# AASDHPPT (L-aminoadipate-semialdehyde dehydrogenase-phosphopantetheinyl transferase) in Homo sapiens [Q9NRN7] (entries 1 to 271 of 814)

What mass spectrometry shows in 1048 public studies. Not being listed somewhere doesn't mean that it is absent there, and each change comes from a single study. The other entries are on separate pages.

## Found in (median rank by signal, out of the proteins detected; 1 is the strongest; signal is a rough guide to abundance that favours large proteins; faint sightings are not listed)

CHLA-266 cells [rank 150 of 2700 (1 study)]
neurons [rank 410 of 5800 (1 study)]
double-positive cells [rank 430 of 5800 (1 study)]
brain organoids (Homo sapiens with Oropouche virus) [rank 420 of 5200 (1 study)]
telencephalic organoids [rank 490 of 5900 (1 study)]
SEM cells [rank 610 of 8100 (1 study)]
cortical plate [rank 460 of 2600 (1 study)]
Huh7 xenograft tumor (Homo sapiens with Mus musculus) [rank 640 of 4400 (1 study)]
NLF cells [rank 580 of 3600 (1 study)]
iPSC-derived neurons [rank 820 of 6800 (6 studies, 520 to 3200)]
LUHMES cells [rank 710 of 4700 (2 studies, 690 to 730)]
iPSC-derived dopaminergic neurons [rank 970 of 8800 (1 study)]
CHP-212 cells [rank 460 of 1900 (1 study)]
A2780 cells [rank 900 of 7300 (3 studies, 900 to 1500)]
lymphoma cell lines [rank 1000 of 9100 (1 study)]
QBI-293 cells [rank 910 of 7000 (1 study)]
JHOC-5 cells [rank 910 of 6900 (2 studies, 890 to 940)]
induced neurons [rank 850 of 5900 (5 studies, 670 to 1800)]
iPSC-derived midbrain dopaminergic neurons [rank 930 of 6800 (2 studies, 880 to 970)]
WaGa cells (Homo sapiens with Merkel cell polyomavirus) [rank 730 of 4200 (1 study)]
HEK293A cells [rank 740 of 4400 (1 study)]
T2 cells [rank 770 of 4700 (1 study)]
hESC-derived organoids [rank 1000 of 7200 (1 study)]
frontal lobe [rank 650 of 3000 (1 study)]
medulloblastoma tumor [rank 1100 of 8300 (1 study)]
BLM cells [rank 1100 of 7700 (1 study)]
NBL-S cells [rank 810 of 3900 (1 study)]
diffuse intrinsic pontine glioma cells [rank 670 of 2600 (1 study)]
IGROV1 cells [rank 950 of 5200 (1 study)]
MKL-1 cells (Homo sapiens with Merkel cell polyomavirus) [rank 830 of 3900 (1 study)]
JeKo-1 cells [rank 990 of 5500 (1 study)]
neural progenitor cells [rank 1000 of 5700 (5 studies, 560 to 2000)]
cortical neurons [rank 630 of 2200 (1 study)]
KG-1a cells [rank 1100 of 6000 (1 study)]
pluripotent stem cell-derived neurons [rank 880 of 4100 (1 study)]
GSC456 glioblastoma stem cells [rank 1200 of 7000 (1 study)]
cerebral organoids [rank 1000 of 5400 (9 studies, middle half 920 to 1300)]
PeTa cells [rank 850 of 3700 (1 study)]
KBM-7 cells [rank 1200 of 7500 (1 study)]
SK-N-BE(2)-C cells [rank 970 of 4700 (1 study)]
LP-1 cells [rank 1300 of 8100 (1 study)]
HEK293T cells [rank 1000 of 5300 (46 studies, middle half 880 to 1400)]
trophectoderm-like cells [rank 1400 of 8600 (1 study)]
SNU-C5 cells (Homo sapiens with Escherichia coli) [rank 1400 of 9100 (1 study)]
VL-17A cells [rank 1200 of 6100 (1 study)]
iPSC-derived neuronal cells [rank 1300 of 7600 (1 study)]
pelvis bone marrow [rank 1100 of 5500 (1 study)]
SK-N-BE(2) cells (Homo sapiens with Human alphaherpesvirus 3) [rank 1100 of 5600 (1 study)]
SK-N-BE(2) cells [rank 1200 of 6600 (2 studies, 1200 to 1300)]
ventricular zone [rank 780 of 2600 (1 study)]
SK-MEL-2 cells [rank 1200 of 6600 (1 study)]
RS4;11 cells [rank 1200 of 5800 (1 study)]
urothelial cells (Homo sapiens with BK polyomavirus) [rank 1400 of 7500 (1 study)]
perirhinal cortex [rank 1100 of 4900 (1 study)]
iPSC-derived cortical neurons [rank 1200 of 5500 (2 studies, 1000 to 1300)]
DAOY cells [rank 1200 of 5900 (2 studies, 950 to 1500)]
triple-negative breast cancer cells [rank 750 of 2300 (1 study)]
urothelial cells [rank 1400 of 7500 (1 study)]
EA.hy926 cells [rank 1400 of 7900 (2 studies, 1000 to 1800)]
HAP1 cells [rank 1300 of 7000 (12 studies, middle half 930 to 1900)]
H1299 cells [rank 1400 of 7300 (3 studies, 1200 to 2400)]
pancreatic stellate cells [rank 1000 of 4200 (1 study)]
medulloblastoma [rank 1400 of 7700 (2 studies, 1100 to 1700)]
RCC4 cells [rank 1300 of 6300 (1 study)]
iPSC-derived podocytes [rank 940 of 3400 (1 study)]
ME-1 cells [rank 1200 of 5800 (1 study)]
SNU-C5 cells [rank 1500 of 8000 (1 study)]
T-REx-293 cells [rank 1400 of 7100 (2 studies, 1100 to 1700)]
HMy2.C1R cells [rank 1500 of 7700 (1 study)]
HFFF2 cells [rank 1400 of 6700 (1 study)]
OECM-1 cells [rank 1400 of 6700 (1 study)]
OV81.2 cells [rank 1400 of 7200 (1 study)]
HEL92.1.7 cells [rank 1300 of 5800 (1 study)]
limbal epithelial stem cells [rank 1100 of 4100 (1 study)]
MM6 cells [rank 1300 of 5900 (1 study)]
MV4-11 cells [rank 1400 of 6300 (6 studies, 620 to 1700)]
EGI-1 cells [rank 1300 of 5800 (1 study)]
SKM-1 cells [rank 1300 of 6000 (1 study)]
SW620 cells [rank 1400 of 6500 (5 studies, 960 to 1500)]
OPM-2 cells [rank 1600 of 8100 (1 study)]
SW1463 cells [rank 1600 of 8600 (1 study)]
iPSC-derived neural cells [rank 1600 of 8300 (1 study)]
NCI-H1568 cells [rank 1500 of 7200 (1 study)]
entorhinal cortex [rank 1200 of 4800 (1 study)]
K562 cells [rank 1400 of 6000 (22 studies, middle half 1100 to 1500)]
KURAMOCHI cells [rank 1200 of 5100 (1 study)]
H1792 cells [rank 950 of 2900 (1 study)]
Flp-In 293 cells [rank 1600 of 7700 (1 study)]
neuroblastoma cells [rank 1100 of 3800 (1 study)]
OCI-AML2 cells [rank 1300 of 5200 (2 studies, 660 to 1900)]
renal proximal tubular epithelial cells (Homo sapiens with BK polyomavirus) [rank 1600 of 7500 (1 study)]
GP2d cells [rank 1400 of 6200 (1 study)]
HEK293 Flp-In cells [rank 1600 of 8400 (1 study)]
Ramos cells [rank 1200 of 4500 (5 studies, 530 to 1600)]
HEK293 cells [rank 1400 of 5900 (49 studies, middle half 1200 to 1700)]
cerebellar white matter [rank 540 of 890 (1 study)]
Jurkat cells [rank 1400 of 5900 (18 studies, middle half 1200 to 1600)]
1321N1 cells [rank 1900 of 11000 (1 study)]
MO3.13 cells [rank 780 of 1800 (4 studies, 410 to 1300)]
RD cells (Homo sapiens with Enterovirus A71) [rank 930 of 2600 (1 study)]
ACH-3P cells [rank 930 of 2600 (1 study)]
blood platelets [rank 1200 of 4100 (1 study)]
renal proximal tubular epithelial cells [rank 1600 of 7500 (1 study)]
CA1 region of hippocampus [rank 1300 of 5300 (1 study)]
MOLM-13 cells [rank 1400 of 5800 (3 studies, 1100 to 1900)]
HL-60 cells [rank 1400 of 5500 (4 studies, 570 to 1500)]
TEX cells [rank 1500 of 6800 (1 study)]
ES-2 cells [rank 1300 of 4800 (1 study)]
SaOS-2 cells [rank 1400 of 5400 (2 studies, 1200 to 1600)]
U2OS cells [rank 1400 of 5400 (17 studies, middle half 1200 to 1900)]
WM239A cells [rank 1600 of 7200 (1 study)]
pancreatic cancer cell lines [rank 1100 of 3500 (1 study)]
stem cell-derived islets [rank 1300 of 4700 (1 study)]
IMR-32 cells [rank 1100 of 3200 (1 study)]
cerebellar cortex [rank 540 of 790 (1 study)]
RD cells [rank 1700 of 7700 (2 studies, 1400 to 1900)]
SK-MEL-147 cells [rank 1700 of 8000 (1 study)]
SD-1 cells [rank 1500 of 5700 (1 study)]
RPMI-8226 cells [rank 1300 of 4900 (3 studies, 840 to 1700)]
NCI-H2030 cells [rank 1400 of 5600 (2 studies, 1000 to 1900)]
SK-OV-3 cells [rank 1300 of 4800 (3 studies, 1200 to 2000)]
BPH1 cells [rank 770 of 1600 (1 study)]
PSN1 cells [rank 1800 of 8900 (1 study)]
Ewing sarcoma cells [rank 1700 of 7300 (1 study)]
iPSC-derived myoblasts [rank 1500 of 5700 (1 study)]
OCI-AML3 cells [rank 1300 of 4300 (3 studies, 1200 to 1600)]
myotubes [rank 1200 of 3500 (2 studies, 1100 to 1200)]
neural stem cells [rank 1800 of 8400 (2 studies, 1500 to 2100)]
vertebra bone marrow [rank 1400 of 5400 (1 study)]
sperm [rank 1400 of 5000 (5 studies, 970 to 2600)]
293T cells (Homo sapiens with Severe acute respiratory syndrome coronavirus 2) [rank 1700 of 7600 (1 study)]
subplate [rank 570 of 830 (1 study)]
ChiPS4 cells [rank 1200 of 3900 (1 study)]
cortical organoids [rank 1400 of 4900 (4 studies, 630 to 1500)]
teratoma [rank 1200 of 3400 (1 study)]
SUIT-2 cells [rank 1000 of 2500 (1 study)]
U937 cells [rank 1500 of 5400 (6 studies, 800 to 1800)]
iPSC-derived cardiac cells [rank 1700 of 6800 (1 study)]
SW1990 cells [rank 1700 of 7000 (1 study)]
EOL-1 cells [rank 1600 of 5900 (1 study)]
PLB-985 cells [rank 1600 of 5900 (1 study)]
HPNE cells [rank 1400 of 4900 (1 study)]
cultured cancer cells [rank 1900 of 8300 (1 study)]
retinal pigment epithelium [rank 1700 of 7100 (1 study)]
prostate cancer cells [rank 1900 of 8400 (2 studies, 1600 to 2100)]
MDA-MB-415 cells [rank 1300 of 4000 (1 study)]
Caco-2 cells [rank 1400 of 4500 (5 studies, 590 to 2600)]
LM3 cells [rank 1500 of 5300 (1 study)]
HCC38 cells [rank 640 of 960 (1 study)]
P12-ICHIKAWA cells [rank 1200 of 3300 (1 study)]
lentoid bodies [rank 1900 of 8700 (1 study)]
A673 cells [rank 1600 of 5900 (2 studies, 1500 to 1700)]
substantia nigra [rank 1500 of 5000 (2 studies, 1300 to 1700)]
SET-2 cells [rank 1600 of 5900 (1 study)]
pancreatic islets [rank 1700 of 6900 (1 study)]
lymphoblastoid cells [rank 1200 of 3600 (2 studies, 1200 to 1300)]
A549-ACE2 cells (Homo sapiens with Severe acute respiratory syndrome-related coronavirus) [rank 1600 of 5700 (1 study)]
BE(2)-C cells [rank 1500 of 5400 (2 studies, 1200 to 1900)]
NCI-H1975 cells [rank 1600 of 5500 (2 studies, 1200 to 1900)]
cancer cell lines [rank 1800 of 6900 (2 studies, 1300 to 2200)]
SW480 cells [rank 1700 of 6700 (8 studies, middle half 1200 to 2200)]
OVSAHO cells [rank 1500 of 5000 (1 study)]
glioblastoma cells [rank 1700 of 6800 (4 studies, 1300 to 3500)]
A549-ACE2 cells (Homo sapiens with Severe acute respiratory syndrome coronavirus 2) [rank 1600 of 5700 (3 studies, 970 to 2400)]
Kasumi-1 cells [rank 1400 of 4500 (3 studies, 1300 to 1900)]
HMEC-1 cells [rank 1200 of 3300 (1 study)]
hTERT RPE-1 cells [rank 1800 of 7100 (3 studies, 1400 to 2800)]
hippocampus [rank 1400 of 4200 (3 studies, 1300 to 2200)]
NCI-H23 cells [rank 1600 of 5400 (2 studies, 1100 to 2100)]
RERF-LC-KJ cells [rank 1200 of 3300 (1 study)]
U1 cells (Homo sapiens with Human immunodeficiency virus 1) [rank 1700 of 6400 (1 study)]
temporal cortex [rank 1500 of 4800 (2 studies, 1300 to 1600)]
Mono-Mac-6 cells [rank 1700 of 6000 (1 study)]
HPB-ALL cells [rank 1200 of 3200 (1 study)]
CCRF-CEM cells [rank 1300 of 3600 (1 study)]
BT40 cells [rank 1500 of 4600 (1 study)]
induced pluripotent stem cells [rank 1800 of 7300 (18 studies, middle half 1700 to 2200)]
UM-UC-3 cells [rank 1400 of 4100 (2 studies, 1300 to 1500)]
OVCAR-8 cells [rank 1700 of 6300 (2 studies, 1400 to 2100)]
A549 cells (Homo sapiens with Influenza A virus) [rank 1800 of 7100 (4 studies, 1500 to 4700)]
cultured adipocytes [rank 1700 of 6000 (1 study)]
JSQ-3 cells [rank 1200 of 3300 (1 study)]
MEG-01 cells [rank 1900 of 7300 (2 studies, 1300 to 2400)]
SIG-M5 cells [rank 1700 of 5800 (1 study)]
NB1 cells [rank 2000 of 8300 (2 studies, 1600 to 2400)]
A549 cells (Homo sapiens with Simian adenovirus Y25 with Severe acute respiratory syndrome coronavirus 2) [rank 1800 of 6400 (1 study)]
HLE-B3 cells [rank 1500 of 4600 (1 study)]
MelJuSo cells [rank 1600 of 5000 (2 studies, 1400 to 1700)]
Panc-1 cells [rank 1700 of 5900 (7 studies, 840 to 2200)]
SUM159PT cells [rank 1700 of 5600 (5 studies, 1400 to 2200)]
KG-1 cells [rank 1700 of 6000 (1 study)]
T-ALL cells [rank 1500 of 4800 (2 studies, 1200 to 1900)]
cerebral cortex [rank 1700 of 5500 (4 studies, 950 to 1900)]
glioma stem cells [rank 1900 of 7000 (3 studies, 1000 to 2200)]
BT12 cells [rank 1100 of 2400 (1 study)]
H460 cells [rank 1800 of 6500 (1 study)]
293T cells [rank 1600 of 5400 (2 studies, 1400 to 1800)]
SUP-T1 cells [rank 1200 of 2700 (2 studies, 1100 to 1200)]
pancreatic duct-like organoids [rank 1600 of 5200 (2 studies)]
pancreatic cancer cells [rank 1800 of 6300 (3 studies, 1500 to 2300)]
pelvis [rank 1600 of 5400 (1 study)]
UT-7 cells [rank 1700 of 5900 (1 study)]
LOUCY cells [rank 1400 of 3600 (1 study)]
TIG-3 cells [rank 1800 of 6700 (1 study)]
Expi293F cells [rank 1300 of 3400 (1 study)]
A375 cells [rank 1700 of 5800 (13 studies, middle half 1400 to 2100)]
kidney endothelial cells [rank 2100 of 8500 (1 study)]
786-O cells [rank 780 of 1200 (2 studies, 57 to 1500)]
brain endothelial cells [rank 2100 of 8500 (1 study)]
A549-ACE2 cells [rank 1700 of 5700 (3 studies, 970 to 2600)]
ALL-SIL cells [rank 1300 of 3300 (1 study)]
frontal cortex [rank 1300 of 3500 (6 studies, 980 to 2100)]
colon cancer cells [rank 1800 of 6100 (1 study)]
PEER cells [rank 1300 of 3400 (1 study)]
LN-18 cells [rank 1100 of 2300 (1 study)]
stem cell-derived cardiomyocyte aggregates [rank 1400 of 4000 (1 study)]
prostate tumor orthograft (Homo sapiens with Mus musculus) [rank 1200 of 3000 (1 study)]
LPS141 cells [rank 1900 of 6600 (1 study)]
MIA PaCa-2 cells [rank 1800 of 6100 (9 studies, middle half 1600 to 2000)]
HT-29 cells [rank 2000 of 7500 (5 studies, 1600 to 3600)]
differentiated neural progenitor cells [rank 1800 of 5900 (1 study)]
LS180 cells [rank 2400 of 11000 (1 study)]
brainstem organoids [rank 1300 of 3000 (1 study)]
SQ20B cells [rank 1300 of 3200 (1 study)]
BT-549 cells [rank 1800 of 5900 (4 studies, 1700 to 3100)]
CD8+ T cells [rank 1200 of 2900 (1 study)]
mobilized peripheral blood CD34+ cells [rank 2100 of 8300 (1 study)]
MRC-5 cells (Homo sapiens with Simian adenovirus Y25 with Severe acute respiratory syndrome coronavirus 2) [rank 1800 of 5900 (1 study)]
HPDE cells [rank 1200 of 2500 (1 study)]
midbrain organoids [rank 1500 of 4400 (2 studies, 870 to 2200)]
GAMG cells [rank 2000 of 7000 (2 studies, 1700 to 2200)]
SH-SY5Y cells [rank 2000 of 7300 (14 studies, middle half 1700 to 2400)]
HaCaT cells [rank 1800 of 5800 (5 studies, 850 to 2200)]
differentiated SH-SY5Y cells [rank 850 of 1300 (1 study)]
OCI-AML5 cells [rank 1800 of 5900 (1 study)]
RKO cells [rank 1700 of 5200 (9 studies, middle half 1500 to 2500)]
dentate gyrus [rank 1600 of 4900 (1 study)]
MOLT-16 cells [rank 1400 of 3400 (1 study)]
EBC-1 cells [rank 2000 of 7100 (1 study)]
PL-21 cells [rank 1800 of 5700 (1 study)]
cardiac organoids [rank 1700 of 5200 (2 studies, 1600 to 1800)]
NCI-H292 cells [rank 1100 of 2000 (1 study)]
DLD-1 cells [rank 1500 of 4200 (8 studies, middle half 1400 to 1900)]
iPSC-derived endothelial cells [rank 1900 of 6700 (1 study)]
dermal microvascular endothelial cells [rank 1900 of 6700 (2 studies, 1800 to 2100)]
KMS-34 cells [rank 1600 of 4700 (1 study)]
lung endothelial cells [rank 2200 of 8500 (1 study)]
bronchial epithelial cells [rank 1800 of 5500 (1 study)]
LNCaP-abl cells [rank 1000 of 1900 (1 study)]
T47D cells [rank 1700 of 5200 (6 studies, 1500 to 2800)]
hippocampal graft (Homo sapiens with Mus musculus) [rank 2100 of 7600 (1 study)]
A375R cells [rank 1800 of 5600 (1 study)]
AMO-1 cells [rank 1500 of 3900 (2 studies, 1200 to 1800)]
A549-hACE2 cells (Homo sapiens with Severe acute respiratory syndrome coronavirus 2) [rank 2000 of 6700 (1 study)]
LNCaP cells [rank 1900 of 6300 (5 studies, 1800 to 2200)]
KARPAS-45 cells [rank 1400 of 3400 (1 study)]
MD55A3 cells [rank 2100 of 7700 (1 study)]
iPSC-derived cardiomyocytes [rank 1900 of 6100 (6 studies, 1200 to 2600)]
MDA-MB-231-LM2 cells [rank 1800 of 5600 (1 study)]
Mast97 cells [rank 2300 of 8700 (1 study)]
Merkel cell carcinoma xenograft tumor (Homo sapiens with Mus musculus) [rank 2500 of 11000 (1 study)]
A549 cells [rank 2000 of 6400 (25 studies, middle half 1700 to 2400)]
BT-474 cells [rank 1900 of 5800 (4 studies, 1700 to 2200)]
THP-1 cells (Homo sapiens with Semliki Forest virus) [rank 1700 of 4900 (1 study)]
MAST109 cells [rank 2300 of 8700 (1 study)]
fibroblasts (Homo sapiens with Murine respirovirus) [rank 2100 of 7300 (1 study)]
A549-hACE2 cells [rank 2000 of 6700 (1 study)]
leukemic stem/progenitor cells [rank 2200 of 7800 (1 study)]
HFFF2 cells (Homo sapiens with Human betaherpesvirus 5) [rank 2000 of 6800 (1 study)]
MRC-5 cells [rank 1700 of 4700 (2 studies)]
LS1034 cells [rank 2200 of 7900 (1 study)]